## Uncharacterized protein YDL144C (YDL144C), Saccharomyces cerevisiae [Q07589]

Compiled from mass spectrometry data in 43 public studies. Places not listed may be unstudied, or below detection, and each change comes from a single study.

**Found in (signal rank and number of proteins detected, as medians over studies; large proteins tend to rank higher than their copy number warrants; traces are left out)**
meiotic cells: rank 1400 of 2600 (1 study)
cultured cells: rank 1700 of 3700 (41 studies, middle half 1500 to 2000)

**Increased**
wild-type Saccharomyces cerevisiae cells grown in SCD medium; tunicamycin (4 h) vs untreated, in rpn4 deletion cells: 1.6× (n=4)
Saccharomyces cerevisiae chemostat cultures at dilution rate 0.2 per hour; nitrogen limitation (C/N 50) vs carbon limitation: 4.9× (n=2)
Saccharomyces cerevisiae chemostat cultures at dilution rate 0.2 per hour; nitrogen limitation (C/N 115) vs carbon limitation: 4.8× (n=2)
Saccharomyces cerevisiae cells; UPF3 deletion vs wild type: 1.8× (n=4)
clarified lysate of Saccharomyces cerevisiae BY4742 cells from log-phase culture; desiccated and rehydrated soluble fraction vs total lysate: 2.2× (n=3)
Saccharomyces cerevisiae cells; ethanol vs glucose as carbon source, wild type: 2.3× (n=4)
haploid Saccharomyces cerevisiae cells grown in SCD medium; prior heat shock vs no heat shock, 1 h glucose starvation with antimycin A: 1.8× (n=4)